## mip-2 – Meg-3 Interacting Protein in Caenorhabditis elegans

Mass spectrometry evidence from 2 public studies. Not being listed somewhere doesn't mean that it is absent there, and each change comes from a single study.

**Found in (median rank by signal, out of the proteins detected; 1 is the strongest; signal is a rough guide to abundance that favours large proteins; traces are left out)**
* gonad [rank 1700 of 2700 (1 study)]

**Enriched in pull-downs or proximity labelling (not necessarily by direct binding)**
* TurboID proximity-labelling pull-downs from adult Caenorhabditis elegans; TurboID::PRG-1 pull-down vs TurboID::PIE-1 3'UTR control: 19x (n=3)
* TurboID proximity-labelling pull-downs from adult Caenorhabditis elegans; TurboID::NPP-14 pull-down vs TurboID::PIE-1 3'UTR control: 2.1x (n=3)